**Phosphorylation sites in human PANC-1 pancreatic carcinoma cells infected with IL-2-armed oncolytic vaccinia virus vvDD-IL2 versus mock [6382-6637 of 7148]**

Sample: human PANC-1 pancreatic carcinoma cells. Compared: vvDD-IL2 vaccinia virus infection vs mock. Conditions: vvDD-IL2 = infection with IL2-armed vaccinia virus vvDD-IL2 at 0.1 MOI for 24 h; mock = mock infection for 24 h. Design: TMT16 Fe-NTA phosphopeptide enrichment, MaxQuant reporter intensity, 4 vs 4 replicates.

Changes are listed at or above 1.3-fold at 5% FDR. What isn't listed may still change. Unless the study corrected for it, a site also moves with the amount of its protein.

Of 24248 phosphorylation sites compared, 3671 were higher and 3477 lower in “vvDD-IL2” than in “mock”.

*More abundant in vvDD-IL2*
gene name	site	accession	protein name	fold	same direction in	q
EHBP1L1	S245	Q8N3D4	EH domain-binding protein 1-like protein 1	1.4×	4/4	0.02
EPS15	S491	P42566	Epidermal growth factor receptor substrate 15	1.4×	4/4	0.007
HNRNPA3	S356	P51991	Heterogeneous nuclear ribonucleoprotein A3	1.4×	4/4	0.009
RB1CC1	S253	Q8TDY2	RB1-inducible coiled-coil protein 1	1.4×	4/4	0.01
TOP1	S394	P11387	DNA topoisomerase 1	1.4×	4/4	0.005
TOP3A	S971	Q13472	DNA topoisomerase 3-alpha	1.4×	4/4	0.006
MACF1	S3293	H3BPE1	Microtubule-actin cross-linking factor 1, isoforms 1/2/3/5	1.4×	4/4	0.006
PRRC2B	S563	Q5JSZ5	Protein PRRC2B	1.4×	4/4	0.01
TLK2	S111	Q86UE8	Serine/threonine-protein kinase tousled-like 2	1.4×	4/4	0.03
CEP131	S87	Q9UPN4	Centrosomal protein of 131 kDa	1.4×	4/4	0.005
AHNAK	S135	Q09666	Neuroblast differentiation-associated protein AHNAK	1.4×	4/4	0.05
MVP	S876	Q14764	Major vault protein	1.4×	4/4	0.008
PPIG	S433	Q13427	Peptidyl-prolyl cis-trans isomerase G	1.4×	4/4	0.05
PITPNM1	S304	O00562	Membrane-associated phosphatidylinositol transfer protein 1	1.4×	4/4	0.006
LNX2	S175	Q8N448	Ligand of Numb protein X 2	1.4×	4/4	0.008
LRCH4	S521	O75427	Leucine-rich repeat and calponin homology domain-containing protein 4	1.4×	4/4	0.01
HCFC1	S1205	P51610	Host cell factor 1	1.4×	4/4	0.01
VPS13B	S999	Q7Z7G8	Intermembrane lipid transfer protein VPS13B	1.4×	4/4	0.02
LEMD2	S110	Q8NC56	LEM domain-containing protein 2	1.4×	4/4	0.009
NF2	S571	P35240	Merlin	1.4×	4/4	0.006
MDH1	S333	P40925	Malate dehydrogenase, cytoplasmic	1.4×	4/4	0.006
EPS8	S298	Q12929	Epidermal growth factor receptor kinase substrate 8	1.4×	4/4	0.02
SRRM2	S2684	Q9UQ35	Serine/arginine repetitive matrix protein 2	1.4×	4/4	0.01
DDX10	S829	Q13206	Probable ATP-dependent RNA helicase DDX10	1.4×	4/4	0.02
SPG21	S300	Q9NZD8	Maspardin	1.4×	4/4	0.01
SYMPK	S494	Q92797	Symplekin	1.4×	4/4	0.03
YBX3	S318	P16989	Y-box-binding protein 3	1.4×	4/4	0.009
LUZP1	S233	Q86V48	Leucine zipper protein 1	1.4×	4/4	0.001
AHNAK	S5870	Q09666	Neuroblast differentiation-associated protein AHNAK	1.4×	4/4	0.02
DTX3L	S9	Q8TDB6	E3 ubiquitin-protein ligase DTX3L	1.4×	4/4	0.02
EHBP1L1	S237	Q8N3D4	EH domain-binding protein 1-like protein 1	1.4×	4/4	0.01
SLC38A1	S49	Q9H2H9	Sodium-coupled neutral amino acid symporter 1	1.4×	4/4	0.009
HMGN1	S86	P05114	Non-histone chromosomal protein HMG-14	1.4×	4/4	0.009
SETD2	S1888	Q9BYW2	Histone-lysine N-methyltransferase SETD2	1.4×	4/4	0.006
PPP1R12A	S509	O14974	Protein phosphatase 1 regulatory subunit 12A	1.4×	4/4	0.04
TMEM209	S260	Q96SK2	Transmembrane protein 209	1.4×	4/4	0.05
CTDSPL	S33	O15194	CTD small phosphatase-like protein	1.4×	4/4	0.008
ARHGAP45	S619	Q92619	Rho GTPase-activating protein 45	1.4×	4/4	0.01
RAD21	S200	O60216	Double-strand-break repair protein rad21 homolog	1.4×	4/4	0.01
DKC1	S485	O60832	H/ACA ribonucleoprotein complex subunit DKC1	1.4×	4/4	0.003
OCLN	S378	Q16625	Occludin	1.4×	4/4	0.04
TENT4B	S484	Q8NDF8	Terminal nucleotidyltransferase 4B	1.4×	4/4	0.01
HDAC1	T445	Q13547	Histone deacetylase 1	1.4×	4/4	0.004
SLC38A1	S52	Q9H2H9	Sodium-coupled neutral amino acid symporter 1	1.4×	4/4	0.002
ZC3H13	S620	Q5T200	Zinc finger CCCH domain-containing protein 13	1.4×	4/4	0.05
ELFN1	S648	P0C7U0	Protein ELFN1	1.4×	4/4	0.03
SEMA4B	S809	Q9NPR2	Semaphorin-4B	1.4×	4/4	0.008
SMARCE1	S314	Q969G3	SWI/SNF-related matrix-associated actin-dependent regulator of chromatin subfamily E member 1	1.4×	4/4	0.003
LEMD3	S185	Q9Y2U8	Inner nuclear membrane protein Man1	1.4×	4/4	0.009
NACA	S2066	E9PAV3	Nascent polypeptide-associated complex subunit alpha, muscle-specific form	1.4×	4/4	0.007
GORASP2	T433	Q9H8Y8	Golgi reassembly-stacking protein 2	1.4×	4/4	0.03
UBXN7	S280	O94888	UBX domain-containing protein 7	1.4×	4/4	0.003
VASN	S665	Q6EMK4	Vasorin	1.4×	4/4	0.04
BPTF	S1300	Q12830	Nucleosome-remodeling factor subunit BPTF	1.4×	4/4	0.009
PRRC2C	S633	Q9Y520	Protein PRRC2C	1.4×	4/4	0.04
THOC3	S351	Q96J01	THO complex subunit 3	1.4×	4/4	0.01
MAP1B	S1154	P46821	Microtubule-associated protein 1B	1.4×	4/4	0.02
SRRT	S320	Q9BXP5	Serrate RNA effector molecule homolog	1.4×	4/4	0.02
TP53BP1	S1114	Q12888	TP53-binding protein 1	1.4×	4/4	0.02
EPN2	S327	O95208	Epsin-2	1.4×	4/4	0.006
ZNF638	S1100	Q14966	Zinc finger protein 638	1.4×	4/4	0.004
NECTIN2	S405	Q92692	Nectin-2	1.4×	4/4	0.001
RBM34	S14	P42696	RNA-binding protein 34	1.4×	4/4	0.02
MKI67	S3042	P46013	Proliferation marker protein Ki-67	1.4×	4/4	0.02
CDC42BPA	S1611	Q5VT25	Serine/threonine-protein kinase MRCK alpha	1.4×	4/4	0.02
NFATC2	S737	Q13469	Nuclear factor of activated T-cells, cytoplasmic 2	1.4×	4/4	0.009
NFRKB	S228	Q6P4R8	Nuclear factor related to kappa-B-binding protein	1.4×	4/4	0.05
ZDHHC5	S714	Q9C0B5	Palmitoyltransferase ZDHHC5	1.4×	4/4	0.02
AHNAK2	S1033	Q8IVF2	Protein AHNAK2	1.4×	4/4	0.03
ZC3HC1	S409	Q86WB0	Nuclear-interacting partner of ALK	1.4×	4/4	0.04
ZCCHC8	S640	Q6NZY4	Zinc finger CCHC domain-containing protein 8	1.4×	4/4	0.02
ADD1	S12	P35611	Alpha-adducin	1.4×	4/4	0.005
ACIN1	S863	Q9UKV3	Apoptotic chromatin condensation inducer in the nucleus	1.4×	4/4	0.009
NDUFAF2	S102	Q8N183	NADH dehydrogenase [ubiquinone] 1 alpha subcomplex assembly factor 2	1.4×	4/4	0.008
AFAP1	S265	Q8N556	Actin filament-associated protein 1	1.4×	4/4	0.04
ATRIP	S224	Q8WXE1	ATR-interacting protein	1.4×	4/4	0.006
RIF1	S1046	Q5UIP0	Telomere-associated protein RIF1	1.4×	4/4	0.01
PCNX1	S2152	Q96RV3	Pecanex-like protein 1	1.4×	4/4	0.008
NUP98	S681	P52948	Nuclear pore complex protein Nup98-Nup96	1.4×	4/4	0.007
SLTM	S343	Q9NWH9	SAFB-like transcription modulator	1.4×	4/4	0.01
EIF3A	S1336	Q14152	Eukaryotic translation initiation factor 3 subunit A	1.4×	4/4	0.01
VRK1	S13	Q99986	Serine/threonine-protein kinase VRK1	1.4×	4/4	0.04
ATR	S437	Q13535	Serine/threonine-protein kinase ATR	1.4×	4/4	0.02
PPHLN1	T200	Q8NEY8	Periphilin-1	1.4×	4/4	0.04
SLC9A1	S788	P19634	Sodium/hydrogen exchanger 1	1.4×	4/4	0.009
DHX29	S27	Q7Z478	ATP-dependent RNA helicase DHX29	1.4×	4/4	0.003
ZC3H18	S173	Q86VM9	Zinc finger CCCH domain-containing protein 18	1.4×	4/4	0.005
ACBD3	S316	Q9H3P7	Golgi resident protein GCP60	1.4×	4/4	0.01
GOLGB1	T1260	Q14789	Golgin subfamily B member 1	1.4×	4/4	0.002
ZDHHC5	S409	Q9C0B5	Palmitoyltransferase ZDHHC5	1.4×	4/4	0.01
TMEM134	S70	Q9H6X4	Transmembrane protein 134	1.4×	4/4	0.02
ASH2L	S262	Q9UBL3	Set1/Ash2 histone methyltransferase complex subunit ASH2	1.4×	4/4	0.01
OCIAD1	S209	Q9NX40	OCIA domain-containing protein 1	1.4×	4/4	0.02
HNRNPL	S52	P14866	Heterogeneous nuclear ribonucleoprotein L	1.4×	4/4	0.02
ZNF318	S527	Q5VUA4	Zinc finger protein 318	1.4×	4/4	0.002
NOP56	S570	O00567	Nucleolar protein 56	1.4×	4/4	0.008
VCPIP1	S998	Q96JH7	Deubiquitinating protein VCPIP1	1.4×	4/4	0.01
AFF1	S750	P51825	AF4/FMR2 family member 1	1.4×	4/4	0.003
TLK2	S769	Q86UE8	Serine/threonine-protein kinase tousled-like 2	1.4×	4/4	0.02
FKBP4	S453	Q02790	Peptidyl-prolyl cis-trans isomerase FKBP4	1.4×	4/4	0.01
TAF15	S438	Q92804	TATA-binding protein-associated factor 2N	1.4×	4/4	0.04
SH2D4A	S235	Q9H788	SH2 domain-containing protein 4A	1.4×	4/4	0.04
MED1	S1465	Q15648	Mediator of RNA polymerase II transcription subunit 1	1.4×	4/4	0.006
ANO8	S641	Q9HCE9	Anoctamin-8	1.4×	4/4	0.02
RRBP1	S159	Q9P2E9	Ribosome-binding protein 1	1.4×	4/4	0.005
PANX1	S406	Q96RD7	Pannexin-1	1.4×	4/4	0.004
NEXN	S357	Q0ZGT2	Nexilin	1.4×	4/4	0.002
ZNF638	S510	Q14966	Zinc finger protein 638	1.4×	4/4	0.04
ANKRD11	S1814	Q6UB99	Ankyrin repeat domain-containing protein 11	1.4×	4/4	0.003
ADAM10	T719	O14672	Disintegrin and metalloproteinase domain-containing protein 10	1.4×	4/4	0.003
SRRM2	S1709 and/or S1711 and/or S1712	Q9UQ35	Serine/arginine repetitive matrix protein 2	1.4×	4/4	0.01
TPM2	S206	P07951	Tropomyosin beta chain	1.4×	4/4	0.04
SAFB	S227	Q15424	Scaffold attachment factor B1	1.4×	4/4	0.004
EHBP1	T694	Q8NDI1	EH domain-binding protein 1	1.4×	4/4	0.008
OCLN	S490	Q16625	Occludin	1.4×	4/4	0.003
SRGAP2	S990	O75044	SLIT-ROBO Rho GTPase-activating protein 2	1.4×	4/4	0.02
ARK2N	S143	Q96B23	Protein ARK2N	1.4×	4/4	0.02
HSPA1B	S633	P0DMV9	Heat shock 70 kDa protein 1B	1.4×	4/4	0.02
ABT1	S262	Q9ULW3	Activator of basal transcription 1	1.4×	4/4	0.02
NASP	S397	P49321	Nuclear autoantigenic sperm protein	1.4×	4/4	0.009
TP53BP1	S222	Q12888	TP53-binding protein 1	1.4×	4/4	0.003
CNNM3	S467	Q8NE01	Metal transporter CNNM3	1.4×	4/4	0.01
CREB1	S326	P16220	Cyclic AMP-responsive element-binding protein 1	1.4×	4/4	0.03
TP53BP2	S556	Q13625	Apoptosis-stimulating of p53 protein 2	1.4×	4/4	0.03
NF1	S882	P21359	Neurofibromin	1.4×	4/4	0.03
KMT2A	S2866	Q03164	Histone-lysine N-methyltransferase 2A	1.4×	4/4	0.006
TMF1	S72	P82094	TATA element modulatory factor	1.4×	4/4	0.002
GBF1	S1774	Q92538	Golgi-specific brefeldin A-resistance guanine nucleotide exchange factor 1	1.4×	4/4	0.01

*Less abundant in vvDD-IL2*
gene	residue	protein id	name	fold	same direction in	q
NUP35	S66	Q8NFH5	Nucleoporin NUP35	1.3×	4/4	0.01
OCLN	S340	Q16625	Occludin	1.3×	4/4	0.006
OSBP	S190	P22059	Oxysterol-binding protein 1	1.3×	4/4	0.002
MBOAT2	T474	Q6ZWT7	Membrane-bound glycerophospholipid O-acyltransferase 2	1.3×	4/4	0.008
AHCTF1	S2154	Q8WYP5	Protein ELYS	1.3×	4/4	0.02
SCAF11	S1170	Q99590	Protein SCAF11	1.3×	4/4	0.02
SLC4A7	S242	Q9Y6M7	Sodium bicarbonate cotransporter 3	1.3×	4/4	0.02
AP2M1	T229	Q96CW1	AP-2 complex subunit mu	1.3×	4/4	0.01
ATXN2	S513	Q99700	Ataxin-2	1.3×	4/4	0.003
RPL4	S295	P36578	Large ribosomal subunit protein uL4	1.3×	4/4	0.003
HAUS6	S908	Q7Z4H7	HAUS augmin-like complex subunit 6	1.3×	4/4	0.02
RBBP6	S1179	Q7Z6E9	E3 ubiquitin-protein ligase RBBP6	1.3×	4/4	0.002
NUFIP2	T219	Q7Z417	FMR1-interacting protein NUFIP2	1.3×	4/4	0.003
THSD1	S775	Q9NS62	Thrombospondin type-1 domain-containing protein 1	1.3×	4/4	0.03
EVPL	S906	Q92817	Envoplakin	1.3×	4/4	0.03
YBX2	S189	Q9Y2T7	Y-box-binding protein 2	1.3×	4/4	0.003
RIPK4	S415	P57078	Receptor-interacting serine/threonine-protein kinase 4	1.3×	4/4	0.01
AHNAK2	S4966	Q8IVF2	Protein AHNAK2	1.3×	4/4	0.03
TCOF1	S1350	Q13428	Treacle protein	1.3×	4/4	0.03
TRIM56	S475	Q9BRZ2	E3 ubiquitin-protein ligase TRIM56	1.3×	4/4	0.03
LIG3	S242	P49916	DNA ligase 3	1.3×	4/4	0.003
GPRIN1	S116	Q7Z2K8	G protein-regulated inducer of neurite outgrowth 1	1.3×	4/4	0.02
ENTHD2	S203	A0A1B0GV70	AP-4 complex accessory subunit tepsin	1.3×	4/4	0.02
RIF1	S2161	Q5UIP0	Telomere-associated protein RIF1	1.3×	4/4	0.0008
CEP295	S654	Q9C0D2	Centrosomal protein of 295 kDa	1.3×	4/4	0.03
MVD	S96	P53602	Diphosphomevalonate decarboxylase	1.3×	4/4	0.006
SMARCAD1	S96	Q9H4L7	SWI/SNF-related matrix-associated actin-dependent regulator of chromatin subfamily A containing DEAD/H box 1	1.3×	4/4	0.003
REPS2	S493	Q8NFH8	RalBP1-associated Eps domain-containing protein 2	1.3×	4/4	0.005
MAP2	S1534	P11137	Microtubule-associated protein 2	1.3×	4/4	0.005
RAB34	S222	Q9BZG1-4	Ras-related protein Rab-34	1.3×	4/4	0.002
NIFK	S230	Q9BYG3	MKI67 FHA domain-interacting nucleolar phosphoprotein	1.3×	4/4	0.04
MTOR	S1261	P42345	Serine/threonine-protein kinase mTOR	1.3×	4/4	0.04
SUPT6H	T619	Q7KZ85	Transcription elongation factor SPT6	1.3×	4/4	0.006
TSSC4	S132	Q9Y5U2	U5 small nuclear ribonucleoprotein TSSC4	1.3×	4/4	0.006
YEATS2	S627	Q9ULM3	YEATS domain-containing protein 2	1.3×	4/4	0.04
KIAA1468	S193	A0A2R8Y566	LisH domain and HEAT repeat-containing protein KIAA1468	1.3×	4/4	0.01
TRIO	S1809	O75962	Triple functional domain protein	1.3×	4/4	0.04
YTHDC1	S545	Q96MU7	YTH domain-containing protein 1	1.3×	4/4	0.03
ARL6IP4	S37	Q66PJ3	ADP-ribosylation factor-like protein 6-interacting protein 4	1.3×	4/4	0.02
SF3B1	T227	O75533	Splicing factor 3B subunit 1	1.3×	4/4	0.007
ORC1	S258	Q13415	Origin recognition complex subunit 1	1.3×	4/4	0.002
STAU2	T408	Q9NUL3	Double-stranded RNA-binding protein Staufen homolog 2	1.3×	4/4	0.03
TOPBP1	S860 and/or S864	Q92547	DNA topoisomerase 2-binding protein 1	1.3×	4/4	0.01
FAM53C	S251	Q9NYF3	Protein FAM53C	1.3×	4/4	0.02
LHX1	S162	P48742	LIM/homeobox protein Lhx1	1.3×	4/4	0.009
TRIP11	T1846	Q15643	Thyroid receptor-interacting protein 11	1.3×	4/4	0.004
USP47	S1017	Q96K76	Ubiquitin carboxyl-terminal hydrolase 47	1.3×	4/4	0.04
TRIO	S1779	O75962	Triple functional domain protein	1.3×	4/4	0.009
SP110	S380	Q9HB58	Sp110 nuclear body protein	1.3×	4/4	0.003
CDC20	S51	Q12834	Cell division cycle protein 20 homolog	1.3×	4/4	0.04
EIF5B	T301	O60841	Eukaryotic translation initiation factor 5B	1.3×	4/4	0.001
ARHGEF16	S9	Q5VV41	Rho guanine nucleotide exchange factor 16	1.3×	4/4	0.02
TCOF1	T914	Q13428	Treacle protein	1.3×	4/4	0.004
MSH6	S41	P52701	DNA mismatch repair protein Msh6	1.3×	4/4	0.003
BCL6	S361	P41182	B-cell lymphoma 6 protein	1.3×	4/4	0.008
TSC22D2	S171	O75157	TSC22 domain family protein 2	1.3×	4/4	0.04
SRRM2	S2365	Q9UQ35	Serine/arginine repetitive matrix protein 2	1.3×	4/4	0.004
HERC1	S2260	Q15751	Probable E3 ubiquitin-protein ligase HERC1	1.3×	4/4	0.03
TCEAL1	S28	Q15170	Transcription elongation factor A protein-like 1	1.3×	4/4	0.002
PLCB3	S1107	Q01970	1-phosphatidylinositol 4,5-bisphosphate phosphodiesterase beta-3	1.3×	4/4	0.009
ICE1	S533	Q9Y2F5	Little elongation complex subunit 1	1.3×	4/4	0.02
NUMBL	S324	Q9Y6R0	Numb-like protein	1.3×	4/4	0.005
STT3B	S18	Q8TCJ2	Dolichyl-diphosphooligosaccharide--protein glycosyltransferase subunit STT3B	1.3×	4/4	0.004
HMGCS1	S495	Q01581	Hydroxymethylglutaryl-CoA synthase, cytoplasmic	1.3×	4/4	0.03
PDLIM5	S313	Q96HC4	PDZ and LIM domain protein 5	1.3×	4/4	0.01
USP16	S415	Q9Y5T5	Ubiquitin carboxyl-terminal hydrolase 16	1.3×	4/4	0.02
CASP8AP2	S567	Q9UKL3	CASP8-associated protein 2	1.3×	4/4	0.005
CLSPN	S1156	Q9HAW4	Claspin	1.3×	4/4	0.04
CAV2	Y27	P51636	Caveolin	1.3×	4/4	0.005
ABLIM3	S388	O94929	Actin-binding LIM protein 3	1.3×	4/4	0.01
FUBP1	S630	Q96AE4	Far upstream element-binding protein 1	1.3×	4/4	0.02
PPARGC1B	S638	Q86YN6	Peroxisome proliferator-activated receptor gamma coactivator 1-beta	1.3×	4/4	0.02
TCOF1	S906	Q13428	Treacle protein	1.3×	4/4	0.005
MKI67	S538	P46013	Proliferation marker protein Ki-67	1.3×	4/4	0.03
RPL26	S12	P61254	Large ribosomal subunit protein uL24	1.3×	4/4	0.01
LDB1	S265	Q86U70	LIM domain-binding protein 1	1.3×	4/4	0.007
FAT4	S4655	Q6V0I7	Protocadherin Fat 4	1.3×	4/4	0.04
PGM1	S117	P36871	Phosphoglucomutase-1	1.3×	4/4	0.02
ARFGEF2	S1528	Q9Y6D5	Brefeldin A-inhibited guanine nucleotide-exchange protein 2	1.3×	4/4	0.04
VRK3	S59	Q8IV63	Inactive serine/threonine-protein kinase VRK3	1.3×	4/4	0.005
THRAP3	S805	Q9Y2W1	Thyroid hormone receptor-associated protein 3	1.3×	4/4	0.03
OSBPL10	S64	Q9BXB5	Oxysterol-binding protein-related protein 10	1.3×	4/4	0.002
PPP1R11	S73 and/or T75 and/or S77	O60927	E3 ubiquitin-protein ligase PPP1R11	1.3×	4/4	0.04
NOS1AP	S209	O75052	Carboxyl-terminal PDZ ligand of neuronal nitric oxide synthase protein	1.3×	4/4	0.02
ZC2HC1A	S223	Q96GY0	Zinc finger C2HC domain-containing protein 1A	1.3×	4/4	0.02
BCL9	S11	O00512	B-cell CLL/lymphoma 9 protein	1.3×	4/4	0.04
MLF1	S240	P58340	Myeloid leukemia factor 1	1.3×	4/4	0.02
MAD2L1BP	S102	Q15013	MAD2L1-binding protein	1.3×	4/4	0.005
CEP170	S958	Q5SW79	Centrosomal protein of 170 kDa	1.3×	4/4	0.02
PNISR	S311	Q8TF01	Arginine/serine-rich protein PNISR	1.3×	4/4	0.02
IWS1	T725	Q96ST2	Protein IWS1 homolog	1.3×	4/4	0.02
USP36	T653	Q9P275	Ubiquitin carboxyl-terminal hydrolase 36	1.3×	4/4	0.03
LUZP1	S574	Q86V48	Leucine zipper protein 1	1.3×	4/4	0.05
AHNAK	S216	Q09666	Neuroblast differentiation-associated protein AHNAK	1.3×	4/4	0.03
APEH	S187	P13798	Acylamino-acid-releasing enzyme	1.3×	4/4	0.04
CIT	S433	O14578	Citron Rho-interacting kinase	1.3×	4/4	0.009
ERCC6L2	S961	Q5T890	DNA excision repair protein ERCC-6-like 2	1.3×	4/4	0.01
MAP3K11	T752	Q16584	Mitogen-activated protein kinase kinase kinase 11	1.3×	4/4	0.03
DLAT	S358	P10515	Dihydrolipoyllysine-residue acetyltransferase component of pyruvate dehydrogenase complex, mitochondrial	1.3×	4/4	0.007
PPP1R11	S74	O60927	E3 ubiquitin-protein ligase PPP1R11	1.3×	4/4	0.04
CCDC82	S81	Q8N4S0	Coiled-coil domain-containing protein 82	1.3×	4/4	0.01
TCF12	S540	Q99081	Transcription factor 12	1.3×	4/4	0.001
CUL4B	S146	Q13620	Cullin-4B	1.3×	4/4	0.01
RAD54L2	S1154	Q9Y4B4	Helicase ARIP4	1.3×	4/4	0.009
ATRX	T1112	P46100	Transcriptional regulator ATRX	1.3×	4/4	0.01
BCL9L	S25	Q86UU0	B-cell CLL/lymphoma 9-like protein	1.3×	4/4	0.004
SH3PXD2B	S85	A1X283	SH3 and PX domain-containing protein 2B	1.3×	4/4	0.03
NSFL1C	S272	Q9UNZ2	NSFL1 cofactor p47	1.3×	4/4	0.005
CFAP97	S488	Q9P2B7	Cilia- and flagella-associated protein 97	1.3×	4/4	0.03
ZZZ3	S82	Q8IYH5	ZZ-type zinc finger-containing protein 3	1.3×	4/4	0.01
TRIT1	S455	Q9H3H1	tRNA dimethylallyltransferase	1.3×	4/4	0.03
CASP8AP2	T1261	Q9UKL3	CASP8-associated protein 2	1.3×	4/4	0.02
RREB1	S42	Q92766	Ras-responsive element-binding protein 1	1.3×	4/4	0.003
PHF14	S308	O94880	PHD finger protein 14	1.3×	4/4	0.002
BCL9	S885	O00512	B-cell CLL/lymphoma 9 protein	1.3×	4/4	0.01
MIS18BP1	S110	Q6P0N0	Mis18-binding protein 1	1.3×	4/4	0.006
POM121C	T204	A8CG34	Nuclear envelope pore membrane protein POM 121C	1.3×	4/4	0.006
LARP1	S627	Q6PKG0	La-related protein 1	1.3×	4/4	0.002
CDK5	T17	Q00535	Cyclin-dependent kinase 5	1.3×	4/4	0.005
MED1	S1207	Q15648	Mediator of RNA polymerase II transcription subunit 1	1.3×	4/4	0.002
PRKAB2	T40	O43741	5'-AMP-activated protein kinase subunit beta-2	1.3×	4/4	0.01
ZNF318	S1971	Q5VUA4	Zinc finger protein 318	1.3×	4/4	0.02
NUDC	S260	Q9Y266	Nuclear migration protein nudC	1.3×	4/4	0.04
AHNAK	S5737	Q09666	Neuroblast differentiation-associated protein AHNAK	1.3×	4/4	0.004
MUTYH	S512	Q9UIF7	A/G-specific adenine DNA glycosylase	1.3×	4/4	0.03
ZNF827	S207	Q17R98	Zinc finger protein 827	1.3×	4/4	0.008
JADE1	S603	Q6IE81	Protein Jade-1	1.3×	4/4	0.01
WIPF2	S385	Q8TF74	WAS/WASL-interacting protein family member 2	1.3×	4/4	0.03